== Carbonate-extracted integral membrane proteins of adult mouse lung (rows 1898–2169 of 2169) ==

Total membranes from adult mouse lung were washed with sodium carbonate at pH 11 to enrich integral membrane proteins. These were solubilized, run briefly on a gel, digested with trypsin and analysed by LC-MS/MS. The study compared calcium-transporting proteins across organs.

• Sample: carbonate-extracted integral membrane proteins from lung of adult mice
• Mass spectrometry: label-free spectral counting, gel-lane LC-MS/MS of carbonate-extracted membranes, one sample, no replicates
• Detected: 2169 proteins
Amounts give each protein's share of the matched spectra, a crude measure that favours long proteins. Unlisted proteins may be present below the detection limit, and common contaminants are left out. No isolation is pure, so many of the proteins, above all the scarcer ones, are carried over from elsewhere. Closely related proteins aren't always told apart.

• Essential MCU regulator, mitochondrial (Smdt1) [82 ppm]
• Vesicle transport protein GOT1B (Golt1b) [82 ppm]
• Tumor necrosis factor ligand superfamily member 10 (Tnfsf10) [82 ppm]
• Ras-related protein Rab-11A (Rab11a) [82 ppm]
• Brain acid soluble protein 1 (Basp1) [82 ppm]
• Lymphocyte antigen 6A-2/6E-1 (Ly6a) [82 ppm]
• Aldo-keto reductase family 1 member A1 (Akr1a1) [82 ppm]
• Carnitine O-acetyltransferase (Crat) [82 ppm]
• Protein jagunal homolog 1 (Jagn1) [82 ppm]
• Mitochondrial import inner membrane translocase subunit Tim17-B (Timm17b) [82 ppm]
• Mannose-P-dolichol utilization defect 1 protein (Mpdu1) [82 ppm]
• Isochorismatase domain-containing protein 2A (Isoc2a) [82 ppm]
• Ubiquitin carboxyl-terminal hydrolase 30 (Usp30) [82 ppm]
• Epithelial sodium channel subunit beta (Scnn1b) [82 ppm]
• Serine/threonine-protein phosphatase 6 catalytic subunit (Ppp6c) [82 ppm]
• NADH dehydrogenase [ubiquinone] 1 alpha subcomplex subunit 3 (Ndufa3) [82 ppm]
• Cytoplasmic aconitate hydratase (Aco1) [82 ppm]
• Cytochrome c oxidase subunit 7A2, mitochondrial (Cox7a2) [82 ppm]
• Polypeptide N-acetylgalactosaminyltransferase 18 (Galnt18) [82 ppm]
• Protein phosphatase 1F (Ppm1f) [82 ppm]
• Very long chain fatty acid elongase 5 (Elovl5) [82 ppm]
• Bax inhibitor 1 (Tmbim6) [82 ppm]
• Protein transport protein Sec61 subunit gamma (Sec61g) [82 ppm]
• Vang-like protein 1 (Vangl1) [82 ppm]
• Nostrin (Nostrin) [82 ppm]
• Dolichyl-diphosphooligosaccharide--protein glycosyltransferase subunit KCP2 (Krtcap2) [82 ppm]
• DnaJ homolog subfamily C member 25 (Dnajc25) [82 ppm]
• Monocarboxylate transporter 11 (Slc16a11) [82 ppm]
• Sorting nexin-3 (Snx3) [82 ppm]
• Acyl-coenzyme A diphosphatase FITM2 (Fitm2) [82 ppm]
• Ciliary microtubule associated protein 1B (Cimap1b) [82 ppm]
• Sphingolipid delta(4)-desaturase DES1 (Degs1) [82 ppm]
• Inter-alpha-trypsin inhibitor heavy chain H2 (Itih2) [82 ppm]
• Disintegrin and metalloproteinase domain-containing protein 15 (Adam15) [82 ppm]
• Bleomycin hydrolase (Blmh) [82 ppm]
• Interferon gamma receptor 1 (Ifngr1) [82 ppm]
• Choline transporter-like protein 3 (Slc44a3) [82 ppm]
• Collagen alpha-3(IV) chain (Col4a3) [82 ppm]
• Probable glutathione peroxidase 8 (Gpx8) [82 ppm]
• Branched-chain alpha-ketoacid dehydrogenase kinase (Bckdk) [82 ppm]
• Ecto-ADP-ribosyltransferase 3 (Art3) [82 ppm]
• Hsc70-interacting protein (St13) [82 ppm]
• Sulfite oxidase, mitochondrial (Suox) [82 ppm]
• Paxillin (Pxn) [82 ppm]
• Abl interactor 1 (Abi1) [82 ppm]
• Dual specificity protein phosphatase 3 (Dusp3) [82 ppm]
• Kinesin light chain 1 (Klc1) [82 ppm]
• Eukaryotic initiation factor 4A-II (Eif4a2) [82 ppm]
• RELT-like protein 1 (Rell1) [82 ppm]
• C5a anaphylatoxin chemotactic receptor 1 (C5ar1) [82 ppm]
• Epidermal growth factor receptor kinase substrate 8-like protein 2 (Eps8l2) [82 ppm]
• 26S proteasome regulatory subunit 4 (Psmc1) [82 ppm]
• Solute carrier family 25 member 44 (Slc25a44) [82 ppm]
• Tetraspanin-31 (Tspan31) [82 ppm]
• Beta-globin (Hbbt1) [82 ppm]
• BET1 homolog (Bet1) [82 ppm]
• Endomucin (Emcn) [82 ppm]
• Adenylate cyclase type 7 (Adcy7) [82 ppm]
• Eukaryotic translation initiation factor 3 subunit F (Eif3f) [82 ppm]
• Ras and Rab interactor 3 (Rin3) [82 ppm]
• Afadin (Afdn) [82 ppm]
• Serine/threonine-protein phosphatase PP1-alpha catalytic subunit (Ppp1ca) [82 ppm]
• Ubiquitin-like protein 3 (Ubl3) [82 ppm]
• Immediate early response 3-interacting protein 1 (Ier3ip1) [82 ppm]
• Small ribosomal subunit protein eS7 (Rps7) [82 ppm]
• Apoptosis regulator BAX (Bax) [82 ppm]
• Calcium uniporter regulatory subunit MCUb, mitochondrial (Mcub) [82 ppm]
• Lysosomal cholesterol signaling protein (Gpr155) [82 ppm]
• Transportin-1 (Tnpo1) [82 ppm]
• Plasmolipin (Pllp) [82 ppm]
• High affinity immunoglobulin epsilon receptor subunit gamma (Fcer1g) [82 ppm]
• Septin-10 (Septin10) [82 ppm]
• Myeloblastin (Prtn3) [82 ppm]
• Seipin (Bscl2) [82 ppm]
• Lysine--tRNA ligase (Kars1) [82 ppm]
• Striatin-3 (Strn3) [82 ppm]
• Vitronectin (Vtn) [82 ppm]
• 26S proteasome non-ATPase regulatory subunit 8 (Psmd8) [82 ppm]
• ATP-binding cassette subfamily G member 4 (Abcg4) [82 ppm]
• Ankyrin repeat and LEM domain-containing protein 2 (Ankle2) [82 ppm]
• Myosin light chain 1/3, skeletal muscle isoform (Myl1) [82 ppm]
• Ras-related GTP-binding protein C (Rragc) [82 ppm]
• Ig gamma-3 chain C region (P03987) [82 ppm]
• Lipid droplet-associated hydrolase (Ldah) [82 ppm]
• PTB domain-containing engulfment adapter protein 1 (Gulp1) [82 ppm]
• Obg-like ATPase 1 (Ola1) [82 ppm]
• Sorting nexin-9 (Snx9) [82 ppm]
• Toll-interacting protein (Tollip) [82 ppm]
• Leukosialin (Spn) [82 ppm]
• Protein phosphatase 1 regulatory inhibitor subunit 16B (Ppp1r16b) [82 ppm]
• fMet-Leu-Phe receptor (Fpr1) [82 ppm]
• Vacuolar protein sorting-associated protein 16 homolog (Vps16) [82 ppm]
• Protein unc-13 homolog D (Unc13d) [82 ppm]
• Urokinase plasminogen activator surface receptor (Plaur) [82 ppm]
• SEC24 homolog B, COPII coat complex component (Sec24b) [82 ppm]
• Serine/threonine-protein kinase PAK 2 (Pak2) [82 ppm]
• Band 4.1-like protein 4B (Epb41l4b) [82 ppm]
• Ras-related protein Rab-38 (Rab38) [82 ppm]
• Beta-centractin (Actr1b) [82 ppm]
• Transmembrane protein 41B (Tmem41b) [82 ppm]
• Protrudin (Zfyve27) [82 ppm]
• Diacylglycerol O-acyltransferase 1 (Dgat1) [82 ppm]
• Heat shock-related 70 kDa protein 2 (Hspa2) [82 ppm]
• Transmembrane protein 106B (Tmem106b) [82 ppm]
• Small ribosomal subunit protein eS25 (Rps25) [82 ppm]
• Ubiquinol-cytochrome c reductase complex assembly factor 1 (Uqcc1) [82 ppm]
• SPRY domain-containing protein 7 (Spryd7) [82 ppm]
• Large ribosomal subunit protein eL38 (Rpl38) [82 ppm]
• ATP synthase peripheral stalk subunit F6, mitochondrial (Atp5pf) [82 ppm]
• Complement component 1 Q subcomponent-binding protein, mitochondrial (C1qbp) [82 ppm]
• Magnesium transporter MRS2 homolog, mitochondrial (Mrs2) [82 ppm]
• Protein HTATIP2 (Htatip2) [82 ppm]
• Endophilin-A1 (Sh3gl2) [82 ppm]
• Talin-2 (Tln2) [82 ppm]
• Glutaryl-CoA dehydrogenase, mitochondrial (Gcdh) [82 ppm]
• Tyrosine-protein kinase Mer (Mertk) [82 ppm]
• Disks large homolog 4 (Dlg4) [82 ppm]
• T-cell surface antigen CD2 (Cd2) [82 ppm]
• Glycerol-3-phosphate dehydrogenase 1-like protein (Gpd1l) [82 ppm]
• Vacuolar protein sorting-associated protein 4B (Vps4b) [82 ppm]
• Iodotyrosine deiodinase 1 (Iyd) [82 ppm]
• Golgb1 protein (Golgb1) [82 ppm]
• ER lumen protein-retaining receptor 2 (Kdelr2) [82 ppm]
• Tyrosine-protein kinase CSK (Csk) [82 ppm]
• Signal transducer and activator of transcription 1 (Stat1) [82 ppm]
• Platelet-derived growth factor receptor beta (Pdgfrb) [82 ppm]
• Protein GPR108 (Gpr108) [82 ppm]
• Protein S100-A6 (S100a6) [82 ppm]
• Phosphatidylserine decarboxylase proenzyme, mitochondrial (Pisd) [82 ppm]
• Ferritin heavy chain (Fth1) [82 ppm]
• DnaJ homolog subfamily C member 16 (Dnajc16) [82 ppm]
• Transmembrane protein 120A (Tmem120a) [82 ppm]
• Endoplasmic reticulum resident protein 29 (Erp29) [82 ppm]
• Lysophosphatidic acid phosphatase type 6 (Acp6) [82 ppm]
• Rho-related GTP-binding protein RhoF (Rhof) [82 ppm]
• SERPINE1 mRNA-binding protein 1 (Serbp1) [82 ppm]
• AP-3 complex subunit delta-1 (Ap3d1) [82 ppm]
• Stimulator of interferon genes protein (Sting1) [82 ppm]
• 26S proteasome non-ATPase regulatory subunit 1 (Psmd1) [82 ppm]
• Uroplakin-3b (Upk3b) [82 ppm]
• Signal peptide peptidase-like 2A (Sppl2a) [82 ppm]
• Sphingosine-1-phosphate phosphatase 1 (Sgpp1) [82 ppm]
• Pyridoxal kinase (Pdxk) [82 ppm]
• Tubulointerstitial nephritis antigen-like (Tinag) [82 ppm]
• Small ribosomal subunit protein eS19 (Rps19) [82 ppm]
• Core histone macro-H2A.2 (Macroh2a2) [82 ppm]
• ELMO domain-containing protein 2 (Elmod2) [82 ppm]
• Vesicle-associated membrane protein 7 (Vamp7) [82 ppm]
• CDGSH iron-sulfur domain-containing protein 3, mitochondrial (Cisd3) [82 ppm]
• Dehydrogenase/reductase SDR family member 4 (Dhrs4) [82 ppm]
• Small ribosomal subunit protein uS12 (Rps23) [82 ppm]
• Beta-sarcoglycan (Sgcb) [82 ppm]
• Charged multivesicular body protein 4b (Chmp4b) [82 ppm]
• V-type proton ATPase subunit G 1 (Atp6v1g1) [82 ppm]
• SLAM family member 5 (Cd84) [82 ppm]
• Centromere/kinetochore protein zw10 homolog (Zw10) [82 ppm]
• SID1 transmembrane family member 2 (Sidt2) [82 ppm]
• Proliferation-associated protein 2G4 (Pa2g4) [82 ppm]
• Vacuolar fusion protein CCZ1 homolog (Ccz1) [82 ppm]
• Reticulon-2 (Rtn2) [82 ppm]
• Phenylalanine--tRNA ligase beta subunit (Farsb) [82 ppm]
• Unconventional myosin-Ia (Myo1a) [82 ppm]
• Sodium/nucleoside cotransporter 2 (Slc28a2) [82 ppm]
• Inactive rhomboid protein 2 (Rhbdf2) [82 ppm]
• Major prion protein (Prnp) [82 ppm]
• Mitochondrial import inner membrane translocase subunit TIM16 (Pam16) [82 ppm]
• Syntaxin-17 (Stx17) [82 ppm]
• Voltage-gated chloride channel TMC4 (Tmc4) [82 ppm]
• Eukaryotic translation initiation factor 3 subunit B (Eif3b) [82 ppm]
• Immunoglobulin heavy constant delta (Ighd) [82 ppm]
• Tubulin beta-1 chain (Tubb1) [82 ppm]
• 2-oxoglutarate and iron-dependent oxygenase domain-containing protein 3 (Ogfod3) [82 ppm]
• Switch-associated protein 70 (Swap70) [82 ppm]
• Dihydropteridine reductase (Qdpr) [82 ppm]
• Mitochondrial import inner membrane translocase subunit TIM14 (Dnajc19) [82 ppm]
• IST1 homolog (Ist1) [82 ppm]
• Guanine nucleotide-binding protein subunit beta-4 (Gnb4) [82 ppm]
• Protein tyrosine phosphatase type IVA 2 (Ptp4a2) [82 ppm]
• AP-1 complex subunit mu-1 (Ap1m1) [82 ppm]
• ADP-ribosylation factor GTPase-activating protein 3 (Arfgap3) [82 ppm]
• Proteasome subunit alpha type-3 (Psma3) [82 ppm]
• Semaphorin-7A (Sema7a) [82 ppm]
• Syntaxin-16 (Stx16) [82 ppm]
• AHNAK nucleoprotein 2 (Ahnak2) [82 ppm]
• Coagulation factor XIII A chain (F13a1) [82 ppm]
• FERM domain-containing protein 8 (Frmd8) [82 ppm]
• Dedicator of cytokinesis protein 8 (Dock8) [82 ppm]
• Protein kinase C and casein kinase II substrate protein 3 (Pacsin3) [82 ppm]
• Small ribosomal subunit protein eS26 (Rps26) [82 ppm]
• Rho-related GTP-binding protein RhoC (Rhoc) [82 ppm]
• Adhesion G protein-coupled receptor L3 (Adgrl3) [82 ppm]
• Chemerin-like receptor 1 (Cmklr1) [82 ppm]
• (3R)-3-hydroxyacyl-CoA dehydrogenase (Hsd17b8) [82 ppm]
• ER membrane protein complex subunit 4 (Emc4) [82 ppm]
• CD63 antigen (Cd63) [82 ppm]
• Alpha-2-macroglobulin receptor-associated protein (Lrpap1) [82 ppm]
• Cytochrome c oxidase subunit 7A2-like, mitochondrial (Cox7a2l) [82 ppm]
• Evolutionarily conserved signaling intermediate in Toll pathway, mitochondrial (Ecsit) [82 ppm]
• Sodium/potassium-transporting ATPase subunit beta-2 (Atp1b2) [82 ppm]
• H(+)/Cl(-) exchange transporter 5 (Clcn5) [82 ppm]
• Cytochrome c oxidase subunit 7C, mitochondrial (Cox7c) [82 ppm]
• Calcium-transporting ATPase type 2C member 1 (Atp2c1) [82 ppm]
• Carboxylesterase 1F (Ces1f) [82 ppm]
• Acid sphingomyelinase-like phosphodiesterase 3b (Smpdl3b) [82 ppm]
• Beta-glucuronidase (Gusb) [82 ppm]
• Unconventional myosin-Ie (Myo1e) [82 ppm]
• Lanosterol 14-alpha demethylase (Cyp51a1) [82 ppm]
• ADP-ribosylation factor-like protein 1 (Arl1) [82 ppm]
• Syndecan-4 (Sdc4) [82 ppm]
• Proteasome subunit alpha type-5 (Psma5) [82 ppm]
• cAMP-dependent protein kinase catalytic subunit alpha (Prkaca) [82 ppm]
• Guanine nucleotide-binding protein G(z) subunit alpha (Gnaz) [82 ppm]
• Inositol 1,4,5-trisphosphate-gated calcium channel ITPR2 (Itpr2) [82 ppm]
• 26S proteasome regulatory subunit 6A (Psmc3) [82 ppm]
• COP9 signalosome complex subunit 3 (Cops3) [82 ppm]
• Calcyclin-binding protein (Cacybp) [82 ppm]
• Myoglobin (Mb) [82 ppm]
• Small ribosomal subunit protein eS12 (Rps12) [82 ppm]
• Serine/threonine-protein kinase TAO1 (Taok1) [82 ppm]
• Phospholipase B-like 1 (Plbd1) [82 ppm]
• (Lyso)-N-acylphosphatidylethanolamine lipase (Abhd4) [82 ppm]
• Ras-related protein Rab-3D (Rab3d) [82 ppm]
• Large ribosomal subunit protein P2 (Rplp2) [82 ppm]
• Glutathione S-transferase LANCL1 (Lancl1) [82 ppm]
• Adhesion G-protein coupled receptor G1 (Adgrg1) [82 ppm]
• Iron-sulfur cluster transfer protein NUBPL (Nubpl) [82 ppm]
• Syntaxin-2 (Stx2) [82 ppm]
• Histone H1.4 (H1-4) [82 ppm]
• Glycogen synthase kinase-3 beta (Gsk3b) [82 ppm]
• Tyrosine-protein phosphatase non-receptor type 9 (Ptpn9) [82 ppm]
• All-trans-retinol 13,14-reductase (Retsat) [82 ppm]
• Type 2 phosphatidylinositol 4,5-bisphosphate 4-phosphatase (Pip4p2) [82 ppm]
• Atlastin-1 (Atl1) [82 ppm]
• Rho-associated protein kinase 1 (Rock1) [82 ppm]
• Phosphatidylinositol transfer protein beta isoform (Pitpnb) [82 ppm]
• Transmembrane protein 160 (Tmem160) [82 ppm]
• Transmembrane emp24 domain-containing protein 1 (Tmed1) [82 ppm]
• Phosphatidate cytidylyltransferase 1 (Cds1) [82 ppm]
• Ubiquitin-conjugating enzyme E2 N (Ube2n) [82 ppm]
• Phosphatidylserine synthase 2 (Ptdss2) [82 ppm]
• Large ribosomal subunit protein eL36 (Rpl36) [82 ppm]
• Calcium homeostasis modulator protein 2 (Calhm2) [82 ppm]
• Cytochrome b-c1 complex subunit 9 (Uqcr10) [82 ppm]
• rRNA 2'-O-methyltransferase fibrillarin (Fbl) [82 ppm]
• Zinc finger CCCH-type antiviral protein 1 (Zc3hav1) [82 ppm]
• Sulfate transporter (Slc26a2) [82 ppm]
• Ufm1-specific protease 2 (Ufsp2) [82 ppm]
• Adenylate kinase 2, mitochondrial (Ak2) [82 ppm]
• Immunoglobulin heavy constant alpha (Igha) [82 ppm]
• Cytochrome P450 3A13 (Cyp3a13) [82 ppm]
• Heme oxygenase 1 (Hmox1) [82 ppm]
• Cytosolic non-specific dipeptidase (Cndp2) [82 ppm]
• Methylmalonyl-CoA mutase, mitochondrial (Mmut) [82 ppm]
• Phospholipid-transporting ATPase IF (Atp11b) [82 ppm]
• Vacuolar protein sorting-associated protein 26B (Vps26b) [82 ppm]
• Carbonic anhydrase 3 (Ca3) [82 ppm]
• Megakaryocyte and platelet inhibitory receptor G6b (Mpig6b) [82 ppm]
• Kunitz-type protease inhibitor 2 (Spint2) [82 ppm]
• Cysteine sulfinic acid decarboxylase (Csad) [82 ppm]
• Antigen-presenting glycoprotein CD1d1 (Cd1d1) [82 ppm]
• Peroxisomal acyl-coenzyme A oxidase 3 (Acox3) [82 ppm]
• Cytosolic 5'-nucleotidase 3A (Nt5c3a) [82 ppm]
• Eukaryotic translation initiation factor 3 subunit E (Eif3e) [82 ppm]
• Guided entry of tail-anchored proteins factor CAMLG (Camlg) [82 ppm]
• Tetraspanin-15 (Tspan15) [82 ppm]
• Ras-related protein Rab-6B (Rab6b) [82 ppm]
• Macrosialin (Cd68) [82 ppm]
• Thioredoxin reductase 1, cytoplasmic (Txnrd1) [82 ppm]
• Elongation factor 1-delta (Eef1d) [82 ppm]
• 26S proteasome non-ATPase regulatory subunit 13 (Psmd13) [82 ppm]
• Transcriptional activator protein Pur-alpha (Pura) [82 ppm]
• Endothelial cell-specific chemotaxis regulator (Ecscr) [82 ppm]